## ZMO1025 – Anaerobic ribonucleoside-triphosphate reductase in Zymomonas mobilis

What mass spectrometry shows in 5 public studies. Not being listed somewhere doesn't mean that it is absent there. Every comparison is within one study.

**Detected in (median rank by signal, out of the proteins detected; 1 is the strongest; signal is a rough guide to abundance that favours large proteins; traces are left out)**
cultured cells | no. 240 of 1500 (5 studies, 200 to 430)

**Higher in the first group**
50% hydrolysate vs minimal medium — Zymomonas mobilis ZM4 cultures grown anaerobically — 1.7-fold (n=3)
100% hydrolysate vs minimal medium — Zymomonas mobilis ZM4 cultures grown anaerobically — 1.5-fold (n=3)

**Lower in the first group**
cellobiose-adapted growth vs glucose growth — cell pellets of Zymomonas mobilis ZM4 expressing Caulobacter crescentus glycosyl hydrolase GH3 — 7.7-fold (n=3)
cellobiose-adapted growth vs glucose growth — extracellular fraction (culture supernatant) of Zymomonas mobilis ZM4 expressing Caulobacter crescentus glycosyl hydrolase GH3 — 2.1-fold (n=3)
aerobic vs anaerobic growth, rich medium, growth phase — Zymomonas mobilis ZM4 cells grown in rich medium with glucose — 3.4-fold (n=3)
aerobic vs anaerobic growth, rich medium, stationary phase — Zymomonas mobilis ZM4 cells grown in rich medium with glucose — 4.8-fold (n=3)
ammonium-limited shift to N2 fixation (2 h) vs ammonium-replete control at 2 h — anaerobic minimal-medium cultures of Zymomonas mobilis ZM4 grown on glucose — 1.7-fold (n=2)
6 h vs first sample during ammonium-limited shift to N2 fixation — anaerobic minimal-medium cultures of Zymomonas mobilis ZM4 grown on glucose — 2.7-fold (n=3)
0.15 M isobutanol vs untreated minimal medium — Zymomonas mobilis ZM4 cultures grown anaerobically — 1.9-fold (n=4)